Title: HEBP2, Uncharacterized protein in Sus scrofa

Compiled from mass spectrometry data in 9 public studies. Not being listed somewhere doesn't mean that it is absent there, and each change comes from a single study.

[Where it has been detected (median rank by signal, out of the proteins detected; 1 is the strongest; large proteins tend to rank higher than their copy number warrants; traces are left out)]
* artery; #650 of 2100 (1 study)
* jejunum; #1300 of 3500 (1 study)
* pancreas; #1900 of 6900 (1 study)
* pancreatic ductal organoids; #2100 of 8300 (1 study)
* left atrium; #1800 of 5200 (1 study)
* right atrium; #2000 of 5200 (1 study)
* lung; #2300 of 6100 (1 study)
* ileum; #1800 of 3300 (1 study)
* lung; #2300 of 4600 (1 study)
* duodenum; #2200 of 3500 (1 study)
* stomach pylorus; #2000 of 3000 (1 study)
* left ventricle; #3200 of 5000 (1 study)
* right ventricle; #3200 of 5000 (1 study)
* liver; #3600 of 5600 (1 study)
* anterior pituitary cells; #4200 of 6400 (1 study)

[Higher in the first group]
* liver of 3-day-old wild-type piglets | born to hyperglycemic mothers vs born to normoglycemic mothers | 1.9x (n=9)